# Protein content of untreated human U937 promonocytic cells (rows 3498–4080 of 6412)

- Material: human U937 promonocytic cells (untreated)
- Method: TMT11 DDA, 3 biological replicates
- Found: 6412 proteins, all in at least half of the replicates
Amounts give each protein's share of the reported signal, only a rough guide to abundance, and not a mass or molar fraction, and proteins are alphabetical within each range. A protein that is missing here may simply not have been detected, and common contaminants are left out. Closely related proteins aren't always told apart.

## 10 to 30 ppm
- ABCB10
- ABHD12
- ABT1
- ACOT8
- ACSS2
- ACTL8
- ACTR10
- ACTR1B
- ACYP2
- AFTPH
- AGAP2
- AHR
- AK4
- ALAD
- ALDH5A1
- ALG2
- ANAPC2
- ANAPC4
- ANKRD17
- ANKRD27
- ANTXR2
- AP1S1
- AP4M1
- APIP
- APOBEC3C
- APOOL
- ARFGEF2
- ARHGAP27
- ARIH2
- ARL2
- ARMC8
- ARSB
- ASAP1
- ASAP2
- ASCC1
- ATAD2B
- ATE1
- ATP2B1
- ATP2C1
- ATP5MF
- ATP6V1F
- ATPAF2
- BAG5
- BCL2L13
- BCL7A
- BCS1L
- BDH2
- BLM
- BLOC1S1
- BLOC1S3
- BLOC1S5
- BMP2K
- BNIP1
- BOLA3
- BPNT2
- BPTF
- BRCA1
- BRD7
- BRMS1
- BST2
- BUD13
- C11orf98
- C5orf22
- CAAP1
- CABIN1
- CALCOCO2
- CARD9
- CARNMT1
- CASP7
- CBLL1
- CBX2
- CC2D1B
- CCDC117
- CCDC134
- CCDC178
- CCDC68
- CCDC88B
- CCDC97
- CCS
- CD38
- CD46
- CD59
- CDA
- CDC123
- CDC45
- CDCA5
- CDCA7L
- CDK12
- CDKAL1
- CEP41
- CHLSN
- CHM
- CHMP3
- CHMP7
- CKS1B
- CLSPN
- CNOT10
- CNOT11
- CNOT2
- CNOT7
- COA4
- COG1
- COG2
- COMMD10
- COMMD5
- COMMD6
- COMMD7
- COMMD9
- COPS8
- COQ5
- COQ8A
- CPNE2
- CREB1
- CREG1
- CRK
- CTNNA1
- CTU2
- CWC25
- CYBC1
- CYFIP2
- CYRIA
- DAPK3
- DAXX
- DCAF8
- DCTN6
- DDAH2
- DDX49
- DDX52
- DDX60L
- DECR2
- DENND1C
- DENND2D
- DENND4A
- DENND4C
- DHODH
- DHX33
- DICER1
- DLG1
- DLGAP5
- DNAJC21
- DOCK7
- DOHH
- DOP1A
- DOP1B
- DPEP1
- DPH2
- DPYD
- DRAP1
- DSCC1
- DUS1L
- DUS2
- DUSP12
- DYNLT1
- DYSF
- ECD
- ECI1
- EEF2K
- EIF1AD
- EIF4E2
- ELF1
- ELP4
- EMB
- EMC3
- EP400
- ERCC3
- ERGIC2
- ETS1
- EZH2
- F11R
- FADD
- FAM118B
- FAM120C
- FAM133B
- FBXL18
- FBXO7
- FBXO9
- FCGRT
- FGD4
- FOSL2
- FOXP1
- FUCA1
- FXR2
- FYCO1
- GABARAP
- GAS7
- GATB
- GCA
- GCAT
- GDAP2
- GEMIN7
- GGA2
- GGA3
- GGPS1
- GINS1
- GLE1
- GNB1L
- GNB4
- GNL3L
- GOLGA5
- GOLGA7
- GOLPH3L
- GON7
- GPATCH1
- GPN1
- GPT2
- GRAMD4
- GRB10
- GSDMD
- GTF2H1
- GTF2H2
- GTF2H3
- GTF3A
- GTSE1
- GUF1
- GUK1
- H2BC20P
- H3-3A
- H3-7
- HAUS7
- HAUS8
- HDDC3
- HEBP1
- HECTD3
- HELZ
- HERC1
- HERC2
- HIP1R
- HMG20A
- HNRNPLL
- HPS6
- HSCB
- ICAM1
- IL1RAP
- INF2
- ING4
- INPP4A
- INTS11
- INTS5
- IPO8
- ISG15
- JAGN1
- JUND
- KCMF1
- KDM3A
- KDSR
- KIAA0930
- KIF20B
- KIN
- KLC4
- KTI12
- L2HGDH
- LAGE3
- LAIR1
- LAMTOR1
- LENG8
- LGALS8
- LIPA
- LLPH
- LPP
- LRBA
- LRCH1
- LRIF1
- LRRC57
- LRRC58
- LSM14B
- LYRM7
- MAEA
- MAP7D1
- MAPK3
- MBOAT7
- MBP
- MCAT
- MCEMP1
- MEA1
- MECP2
- MED20
- MED8
- MEF2D
- METTL1
- METTL14
- METTL16
- METTL5
- METTL9
- MFF
- MGMT
- MGST2
- Mgu
- MICALL1
- MIOS
- MLLT1
- MLYCD
- MMTAG2
- MON1B
- MPV17
- MRM1
- MRM3
- MRPL10
- MRPL14
- MRPL20
- MRPL21
- MRPL38
- MRPL4
- MRPL40
- MRPL41
- MRPL50
- MRPL53
- MRPL57
- MSH3
- MSI2
- MT1F
- MTCH1
- MTERF3
- MTHFSD
- MTMR12
- MVK
- MYH10
- N4BP1
- NADSYN1
- NANP
- NAT1
- NCAPH2
- NCEH1
- NCF2
- NCK1
- NCOR2
- NDC1
- NDE1
- NDUFA11
- NDUFA12
- NDUFA3
- NDUFAF3
- NDUFB9
- NEK7
- NF2
- NFATC3
- NFIC
- NFS1
- NFXL1
- NFYA
- NMRAL1
- NOL8
- NOP9
- NOTCH2
- NR3C1
- NSMCE3
- NT5C3A
- NT5DC3
- NTMT1
- NUCB1
- NUDT16L1
- NUMB
- NUSAP1
- OAS2
- OCRL
- OPA3
- PACSIN3
- PAG1
- PAK1
- PAK4
- PANK2
- PARP2
- PAXX
- PCBP3
- PCIF1
- PCTP
- PCYOX1
- PDCD2L
- PDE6D
- PDLIM2
- PDP1
- PDSS2
- PEX1
- PHC2
- PHF8
- PHKA2
- PIKFYVE
- PIR
- PKLR
- PKN3
- PLEKHF2
- PMS2
- POLB
- POLR1D
- POLR2I
- POLR2L
- POLR3D
- POLR3E
- POP7
- PPFIBP1
- PPIE
- PPP1R12C
- PPP3CB
- PRCC
- PRR12
- PSMG3
- PTGR2
- PTPRE
- PTTG1IP
- PVR
- PYCR2
- RAB11FIP5
- RAB4A
- RAB5B
- RAB9A
- RABEPK
- RABGAP1L
- RABGGTB
- RABL3
- RAD51
- RAF1
- RAPGEF6
- RASA3
- RBBP9
- RBCK1
- RBM33
- RBM45
- RBM5
- RBMX2
- RGS19
- RIOX1
- RIPK1
- RMDN3
- RMND1
- RNASEL
- RNF126
- RNF181
- RPAP1
- RPE
- RPF1
- RPS29
- RRP7A
- RTN4IP1
- RWDD4
- S100A8
- SACS
- SAMD1
- SAP30
- SASS6
- SBF1
- SCML2
- SCO1
- SEC24A
- SEC24B
- SELENOO
- SEPHS2
- SGPL1
- SHKBP1
- SIGLEC5
- SKA1
- SKA2
- SLC25A40
- SLC27A2
- SLC2A1
- SLC35A4
- SLC39A7
- SLC4A7
- SMG1
- SMG8
- SMYD3
- SNRNP27
- SORBS3
- SP1
- SPC25
- SPECC1
- SPPL2A
- SRA1
- SRCAP
- SSBP3
- STAG1
- STAM2
- STAT5A
- STRIP1
- STRN4
- STX10
- STX18
- STX3
- STX5
- STX8
- STXBP5
- SUDS3
- SUMO4
- SURF4
- SYF2
- SYNE2
- SYNJ2
- TAF2
- TAF6
- TAF7
- TAF9
- TAOK2
- TBC1D24
- TBCC
- TCF20
- TDRD7
- TDRKH
- TERF2
- TEX2
- TEX30
- TFAP4
- TFB2M
- TGOLN2
- THADA
- THG1L
- TIMM22
- TIMMDC1
- TJP2
- TLK2
- TLN2
- TMED8
- TMEM11
- TMEM126A
- TMEM161A
- TMEM205
- TMEM38B
- TMEM43
- TMUB1
- TNFAIP8L2
- TOP3A
- TOR4A
- TPK1
- TPRKB
- TPSAB1
- TRAPPC4
- TRAPPC5
- TRERF1
- TRIM26
- TRIM4
- TRIM65
- TRIP4
- TRMT11
- TRMT1L
- TRMT61A
- TRUB1
- TSEN54
- TSSC4
- TTI2
- TTN
- TUBA1A
- UBAC1
- UBAC2
- UBAP1
- UBE2E1
- UBP1
- UBR1
- UBR2
- UCKL1
- UHRF2
- UNC119B
- UNK
- UQCC2
- UQCR10
- URB1
- USE1
- USP16
- USP28
- USP3
- UVRAG
- UXT
- VARS2
- VIPAS39
- VKORC1
- VPS50
- VRK3
- VSIR
- VTI1B
- WARS2
- WASF1
- WDFY1
- WDR48
- WDR62
- WDR7
- WIZ
- XPNPEP3
- XPO6
- YEATS4
- ZC3H7B
- ZDHHC3
- ZFAND6
- ZFP91
- ZFYVE19
- ZNF185
- ZNF280C
- ZWILCH